**Danio rerio ubxn4 – UBX domain-containing protein 4**

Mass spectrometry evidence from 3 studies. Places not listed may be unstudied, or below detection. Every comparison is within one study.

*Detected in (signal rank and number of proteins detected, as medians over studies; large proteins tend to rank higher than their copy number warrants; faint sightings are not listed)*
  sperm — no. 1400 of 4700 (1 study)
  PAC2 cells — no. 2100 of 6400 (1 study)
  liver — no. 2100 of 5200 (1 study)